SLC25A4 (ADP/ATP translocase), Gallus gallus [Q5ZMJ6]

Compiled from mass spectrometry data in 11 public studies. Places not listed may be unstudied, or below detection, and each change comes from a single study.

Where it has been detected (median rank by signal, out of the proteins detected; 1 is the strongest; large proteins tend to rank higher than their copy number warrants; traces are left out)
* chondrogenic micromass culture — rank 26 of 5900 (1 study)
* brain — rank 54 of 6300 (1 study)
* DT40 cells — rank 170 of 5100 (2 studies, 120 to 230)
* breast muscle — rank 150 of 840 (2 studies, 120 to 180)
* liver — rank 340 of 3300 (2 studies, 110 to 580)
* bursa of Fabricius (Gallus gallus with Reticuloendotheliosis virus) — rank 1400 of 5600 (1 study)
* midbrain — rank 1800 of 5800 (1 study)

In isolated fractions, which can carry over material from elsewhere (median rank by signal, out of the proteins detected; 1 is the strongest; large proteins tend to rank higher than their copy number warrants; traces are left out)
* pectoralis major muscle, sarcoplasmic reticulum — rank 15 of 1700 (1 study)
* DT40 cells, chromatin — rank 440 of 4200 (1 study)